ywhA – Uncharacterized HTH-type transcriptional regulator YwhA in Bacillus subtilis

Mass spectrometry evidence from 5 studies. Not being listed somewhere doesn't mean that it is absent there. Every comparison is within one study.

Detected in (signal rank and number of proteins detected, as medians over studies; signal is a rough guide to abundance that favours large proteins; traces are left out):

- spores and germinating cells  no. 920 of 1500 (1 study)
- cultured cells  no. 1100 of 1800 (3 studies, 1000 to 1400)
- pellicle biofilm  no. 1400 of 2500 (1 study)

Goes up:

- 3% ethanol (60 min) vs untreated — Bacillus subtilis PY79 wild-type cells — 2.1x (n=3)
- 3% ethanol (60 min) vs untreated, in stressosome deletion strain — Bacillus subtilis PY79 cells with clean deletion of rsbRA-rsbS and all other stressosome components — 3.9x (n=3)